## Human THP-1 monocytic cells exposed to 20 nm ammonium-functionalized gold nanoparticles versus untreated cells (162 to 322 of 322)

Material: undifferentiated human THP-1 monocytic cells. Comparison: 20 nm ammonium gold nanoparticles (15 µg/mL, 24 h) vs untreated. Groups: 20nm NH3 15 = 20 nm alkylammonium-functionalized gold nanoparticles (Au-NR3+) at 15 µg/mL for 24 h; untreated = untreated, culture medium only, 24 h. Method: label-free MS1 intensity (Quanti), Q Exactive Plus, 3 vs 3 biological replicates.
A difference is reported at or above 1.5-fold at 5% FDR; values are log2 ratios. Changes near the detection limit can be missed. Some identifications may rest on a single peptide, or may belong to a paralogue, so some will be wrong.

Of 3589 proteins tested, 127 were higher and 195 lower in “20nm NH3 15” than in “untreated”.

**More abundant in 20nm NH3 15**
Glutaryl-CoA dehydrogenase, mitochondrial (GCDH): +0.6, 3/3 agree, q=0.02; Mitochondrial adenyl nucleotide antiporter SLC25A24 (SLC25A24): +0.6, 3/3 agree, q=0.001; Centromere protein V (CENPV): +0.6, 3/3 agree, q=0.004; Guanine nucleotide-binding protein-like 3 (GNL3): +0.6, 3/3 agree, q=0.0007; Alkyldihydroxyacetonephosphate synthase, peroxisomal (AGPS): +0.6, 3/3 agree, q=0.0006; Selenoprotein F (SELENOF): +0.6, 3/3 agree, q=0.0009; Patatin-like phospholipase domain-containing protein 6 (PNPLA6): +0.6, 3/3 agree, q=0.02; Ras-related protein Rab-21 (RAB21): +0.6, 3/3 agree, q=0.001; GDP-fucose protein O-fucosyltransferase 1 (POFUT1): +0.6, 3/3 agree, q=0.0009; Protein ERGIC-53 (LMAN1): +0.6, 3/3 agree, q=0.001; Large ribosomal subunit protein mL62 (MRPL58): +0.6, 3/3 agree, q=0.02; Endoplasmic reticulum resident protein 44 (ERP44): +0.6, 3/3 agree, q=0.0005; 28S rRNA (cytosine(4447)-C(5))-methyltransferase (NOP2): +0.6, 3/3 agree, q=0.005; Dipeptidyl peptidase 1 (CTSC): +0.6, 3/3 agree, q=0.003; Voltage-gated monoatomic cation channel TMEM109 (TMEM109): +0.6, 3/3 agree, q=0.002; Calnexin (CANX): +0.6, 3/3 agree, q=0.0006; Mediator of DNA damage checkpoint protein 1 (MDC1): +0.6, 3/3 agree, q=0.05; Ras-related GTP-binding protein C (RRAGC/RRAGD): +0.6, 3/3 agree, q=0.03; Dehydrogenase/reductase SDR family member 4 (DHRS4/DHRS4L2): +0.6, 3/3 agree, q=0.04; rRNA 2'-O-methyltransferase fibrillarin (FBL/FBLL1): +0.6, 3/3 agree, q=0.002; Glucoside xylosyltransferase 1 (GXYLT1): +0.6, 3/3 agree, q=0.05; Armadillo repeat-containing protein 8 (ARMC8): +0.6, 3/3 agree, q=0.001; Protein disulfide-isomerase A5 (PDIA5): +0.6, 3/3 agree, q=0.001; Nucleolar protein 9 (NOP9): +0.6, 3/3 agree, q=0.02; Hydroxymethylglutaryl-CoA lyase, mitochondrial (HMGCL): +0.6, 3/3 agree, q=0.004; Transmembrane emp24 domain-containing protein 5 (TMED5): +0.6, 3/3 agree, q=0.009; Bis(5'-nucleosyl)-tetraphosphatase [asymmetrical] (NUDT2): +0.6, 3/3 agree, q=0.002.
Protein RRP5 homolog (PDCD11): +0.6, 3/3 agree, q=0.0007; Nucleoporin Nup37 (NUP37): +0.6, 3/3 agree, q=0.005; CD97 antigen (CD97_HUMAN): +0.6, 3/3 agree, q=0.007; Medium-chain acyl-CoA ligase ACSF2, mitochondrial (ACSF2): +0.6, 3/3 agree, q=0.04; Replication factor C subunit 4 (RFC4): +0.6, 3/3 agree, q=0.003; Histone H1.2 (H1-2/H1-3/H1-4): +0.6, 3/3 agree, q=0.0006; Protein transport protein Sec61 subunit alpha isoform 1 (SEC61A1/SEC61A2): +0.6, 3/3 agree, q=0.0007; Dipeptidyl peptidase 2 (DPP7): +0.6, 3/3 agree, q=0.0006; Protein disulfide isomerase CRELD2 (CRELD2): +0.6, 3/3 agree, q=0.005; Unconventional myosin-VI (MYO6): +0.6, 3/3 agree, q=0.02; Very-long-chain 3-oxoacyl-CoA reductase (HSD17B12): +0.6, 3/3 agree, q=0.002; Calreticulin (CALR): +0.6, 3/3 agree, q=0.0007; Protein THEMIS2 (THEMIS2): +0.6, 3/3 agree, q=0.02; Melanoma inhibitory activity protein 3 (MIA3_HUMAN): +0.6, 3/3 agree, q=0.03; Translocon-associated protein subunit alpha (SSR1): +0.6, 3/3 agree, q=0.0006; ERO1-like protein alpha (ERO1A): +0.6, 3/3 agree, q=0.001; Tyrosine-protein phosphatase non-receptor type 1 (PTPN1): +0.6, 3/3 agree, q=0.02; Non-selective voltage-gated ion channel VDAC2 (VDAC2): +0.6, 3/3 agree, q=0.001; Pre-B-cell leukemia transcription factor-interacting protein 1 (PBXIP1): +0.6, 3/3 agree, q=0.04; Hypoxia up-regulated protein 1 (HYOU1): +0.6, 3/3 agree, q=0.0006.

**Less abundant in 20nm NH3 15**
p53 and DNA damage-regulated protein 1 (PDRG1): -0.9, 3/3 agree, q=0.04; Bone morphogenetic protein 8A (BMP8A/BMP8B): -0.9, 3/3 agree, q=0.002; DNA-binding protein SATB1 (SATB1): -0.9, 3/3 agree, q=0.0007; E3 ubiquitin-protein ligase CBL-B (CBLB): -0.9, 3/3 agree, q=0.006; Flotillin-2 (FLOT2): -0.9, 3/3 agree, q=0.002; YTH domain-containing family protein 3 (YTHDF3): -0.9, 3/3 agree, q=0.002; Synapse-associated protein 1 (SYAP1): -0.9, 3/3 agree, q=0.001; Ubiquitin-conjugating enzyme E2 C (UBE2C): -0.8, 3/3 agree, q=0.008; Peptidyl-prolyl cis-trans isomerase NIMA-interacting 4 (PIN4): -0.8, 3/3 agree, q=0.009; Zinc phosphodiesterase ELAC protein 2 (ELAC2): -0.8, 3/3 agree, q=0.03; Gametocyte-specific factor 1 (GTSF1): -0.8, 3/3 agree, q=0.002; Protein PAT1 homolog 1 (PATL1): -0.8, 3/3 agree, q=0.03; Leukosialin (SPN): -0.8, 3/3 agree, q=0.001.
Receptor-type tyrosine-protein phosphatase F (PTPRF/PTPRD/PTPRS): -0.8, 3/3 agree, q=0.0009; Adenylosuccinate synthetase isozyme 2 (ADSS2/ADSS1): -0.8, 3/3 agree, q=0.0006; Alpha-endosulfine (ENSA/ARPP19): -0.8, 3/3 agree, q=0.006; Oxysterol-binding protein-related protein 5 (OSBPL5): -0.8, 3/3 agree, q=0.05; Ribonucleoside-diphosphate reductase large subunit (RRM1): -0.8, 3/3 agree, q=0.0008; MOB kinase activator 1A (MOB1A/MOB1B): -0.8, 3/3 agree, q=0.0006; Hematopoietic lineage cell-specific protein (HCLS1): -0.8, 3/3 agree, q=0.0007; 1-phosphatidylinositol 4,5-bisphosphate phosphodiesterase beta-2 (PLCB2): -0.8, 3/3 agree, q=0.002; Endothelial differentiation-related factor 1 (EDF1): -0.8, 3/3 agree, q=0.002; SR-related and CTD-associated factor 8 (SCAF8): -0.8, 3/3 agree, q=0.02; Nascent polypeptide-associated complex subunit alpha (NACA): -0.8, 3/3 agree, q=0.002; Oxygen-dependent coproporphyrinogen-III oxidase, mitochondrial (CPOX): -0.8, 3/3 agree, q=0.03; FMR1-interacting protein NUFIP2 (NUFIP2): -0.8, 3/3 agree, q=0.005.
SHC-transforming protein 1 (SHC1/SHC2): -0.8, 3/3 agree, q=0.002; ARF GTPase-activating protein GIT2 (GIT2): -0.8, 3/3 agree, q=0.009; Ubiquitin-associated protein 2-like (UBAP2L): -0.8, 3/3 agree, q=0.001; Suppressor of tumorigenicity 14 protein (ST14): -0.8, 3/3 agree, q=0.01; Tyrosine-protein phosphatase non-receptor type substrate 1 (SIRPA/SIRPB1): -0.8, 3/3 agree, q=0.008; Eukaryotic translation initiation factor 4B (EIF4B): -0.8, 3/3 agree, q=0.0007; Ras GTPase-activating protein-binding protein 2 (G3BP2): -0.8, 3/3 agree, q=0.03; Peroxisomal biogenesis factor 19 (PEX19): -0.8, 3/3 agree, q=0.04; Ubiquitin-conjugating enzyme E2 J1 (UBE2J1): -0.8, 3/3 agree, q=0.01; Ubiquitin-like protein 4A (UBL4A): -0.8, 3/3 agree, q=0.003; Zyxin (ZYX): -0.7, 3/3 agree, q=0.0006; AT-rich interactive domain-containing protein 1A (ARID1A/ARID1B): -0.7, 3/3 agree, q=0.009; Eukaryotic translation initiation factor 3 subunit A (EIF3A): -0.7, 3/3 agree, q=0.0005.
Cytochrome c oxidase subunit 6C (COX6C): -0.7, 3/3 agree, q=0.0006; SH3 domain-containing kinase-binding protein 1 (SH3KBP1): -0.7, 3/3 agree, q=0.0008; Zinc finger CCCH domain-containing protein 4 (ZC3H4): -0.7, 3/3 agree, q=0.02; Cytochrome c oxidase subunit 6B1 (COX6B1): -0.7, 3/3 agree, q=0.0006; Glomulin (GLMN): -0.7, 3/3 agree, q=0.04; Pre-mRNA-splicing factor RBM22 (RBM22): -0.7, 3/3 agree, q=0.03; Heme-binding protein 1 (HEBP1): -0.7, 3/3 agree, q=0.03; Protein CDV3 homolog (CDV3): -0.7, 3/3 agree, q=0.0009; Protein PRRC2A (PRRC2A): -0.7, 3/3 agree, q=0.02; NFU1 iron-sulfur cluster scaffold homolog, mitochondrial (NFU1): -0.7, 3/3 agree, q=0.009; Isochorismatase domain-containing protein 1 (ISOC1): -0.7, 3/3 agree, q=0.03; Synaptosomal-associated protein 29 (SNAP29): -0.7, 3/3 agree, q=0.008; TBC1 domain family member 5 (TBC1D5): -0.7, 3/3 agree, q=0.01.
Lymphocyte cytosolic protein 2 (LCP2): -0.7, 3/3 agree, q=0.002; ADP-ribosylation factor GTPase-activating protein 2 (ARFGAP2): -0.7, 3/3 agree, q=0.002; Scaffold attachment factor B2 (SAFB2): -0.7, 3/3 agree, q=0.01; Macrophage migration inhibitory factor (MIF): -0.7, 3/3 agree, q=0.02; PX domain-containing protein kinase-like protein (PXK): -0.7, 3/3 agree, q=0.004; Interferon-induced 35 kDa protein (IFI35): -0.7, 3/3 agree, q=0.003; Calpastatin (CAST): -0.7, 3/3 agree, q=0.01; Eukaryotic initiation factor 4A-II (EIF4A2): -0.7, 3/3 agree, q=0.0008; Apoptosis-associated speck-like protein containing a CARD (PYCARD): -0.7, 3/3 agree, q=0.0005; Ras GTPase-activating protein-binding protein 1 (G3BP1): -0.7, 3/3 agree, q=0.0005; Eukaryotic translation initiation factor 3 subunit C (EIF3C/EIF3CL): -0.7, 3/3 agree, q=0.0006; High affinity immunoglobulin gamma Fc receptor I (FCGR1A/FCGR1BP): -0.7, 3/3 agree, q=0.02; Eukaryotic translation initiation factor 4E-binding protein 1 (EIF4EBP1): -0.7, 3/3 agree, q=0.01.
WW domain-binding protein 11 (WBP11): -0.7, 3/3 agree, q=0.02; Ubiquitin-associated protein 2 (UBAP2): -0.7, 3/3 agree, q=0.02; Thyroid receptor-interacting protein 6 (TRIP6): -0.7, 3/3 agree, q=0.02; Apolipoprotein B receptor (APOBR): -0.7, 3/3 agree, q=0.002; Coiled-coil-helix-coiled-coil-helix domain-containing protein 2 (CHCHD2/CHCHD2P9): -0.7, 3/3 agree, q=0.007; Cytochrome c oxidase assembly factor 6 homolog (COA6): -0.7, 3/3 agree, q=0.007; Sec1 family domain-containing protein 1 (SCFD1): -0.7, 3/3 agree, q=0.02; Phosphoribosylformylglycinamidine synthase (PFAS): -0.7, 3/3 agree, q=0.02; Transgelin-2 (TAGLN2/TAGLN3): -0.7, 3/3 agree, q=0.006; Migration and invasion enhancer 1 (MIEN1): -0.7, 3/3 agree, q=0.01; Zinc finger CCCH domain-containing protein 15 (ZC3H15): -0.6, 3/3 agree, q=0.003; CapZ-interacting protein (RCSD1): -0.6, 3/3 agree, q=0.0007; Eukaryotic translation initiation factor 3 subunit G (EIF3G): -0.6, 3/3 agree, q=0.009.
Pro-interleukin-16 (IL16): -0.6, 3/3 agree, q=0.008; Uncharacterized protein C1orf50 (C1orf50): -0.6, 3/3 agree, q=0.003; Hematological and neurological expressed 1 protein (J3KT51): -0.6, 3/3 agree, q=0.0007; Serine/threonine-protein phosphatase CPPED1 (CPPED1): -0.6, 3/3 agree, q=0.003; Acidic leucine-rich nuclear phosphoprotein 32 family member B (ANP32B): -0.6, 3/3 agree, q=0.002; Neuroblast differentiation-associated protein AHNAK (AHNAK/CYLD): -0.6, 3/3 agree, q=0.0006; Zinc finger CCHC domain-containing protein 8 (ZCCHC8): -0.6, 3/3 agree, q=0.04; Friend leukemia integration 1 transcription factor (FLI1): -0.6, 3/3 agree, q=0.008; G-patch domain and KOW motifs-containing protein (GPKOW): -0.6, 3/3 agree, q=0.03; Eukaryotic translation initiation factor 3 subunit L (EIF3L): -0.6, 3/3 agree, q=0.002; Kynureninase (KYNU): -0.6, 3/3 agree, q=0.003; Lysosomal protective protein (CTSA): -0.6, 3/3 agree, q=0.008; 28 kDa heat- and acid-stable phosphoprotein (PDAP1): -0.6, 3/3 agree, q=0.002.
Putative hydroxypyruvate isomerase (HYI): -0.6, 3/3 agree, q=0.03; dCTP pyrophosphatase 1 (DCTPP1): -0.6, 3/3 agree, q=0.0009; Ataxin-2-like protein (ATXN2L): -0.6, 3/3 agree, q=0.006; Proline-rich protein PRCC (PRCC): -0.6, 3/3 agree, q=0.004; Metal cation symporter ZIP14 (SLC39A14): -0.6, 3/3 agree, q=0.008; Ubiquitin-fold modifier 1 (UFM1): -0.6, 3/3 agree, q=0.01; Prefoldin subunit 6 (PFDN6): -0.6, 3/3 agree, q=0.003; Thymosin beta-4 (TMSB4X): -0.6, 3/3 agree, q=0.02; Cyclin-K (CCNK): -0.6, 3/3 agree, q=0.006; Jupiter microtubule associated homolog 2 (JPT2): -0.6, 3/3 agree, q=0.01; WASH complex subunit FAM21A (J3KP36): -0.6, 3/3 agree, q=0.04; Methionine aminopeptidase 2 (METAP2): -0.6, 3/3 agree, q=0.001; Acidic fibroblast growth factor intracellular-binding protein (FIBP): -0.6, 3/3 agree, q=0.04.
Zinc finger E-box-binding homeobox 2 (ZEB2): -0.6, 3/3 agree, q=0.009; ADP-ribosylation factor-binding protein GGA2 (GGA2): -0.6, 3/3 agree, q=0.01; Glyoxalase domain-containing protein 4 (GLOD4): -0.6, 3/3 agree, q=0.005; Cytochrome c oxidase subunit 4 isoform 1, mitochondrial (COX4I1): -0.6, 3/3 agree, q=0.003; Cell division cycle 5-like protein (CDC5L): -0.6, 3/3 agree, q=0.0006; Peptidyl-prolyl cis-trans isomerase FKBP1A (FKBP1A): -0.6, 3/3 agree, q=0.009; Actin nucleation-promoting factor WAS (WAS): -0.6, 3/3 agree, q=0.02; Adapter SH3BGRL (SH3BGRL): -0.6, 3/3 agree, q=0.0006; Polyadenylate-binding protein-interacting protein 1 (PAIP1): -0.6, 3/3 agree, q=0.005; Epidermal growth factor receptor substrate 15-like 1 (EPS15L1): -0.6, 3/3 agree, q=0.002.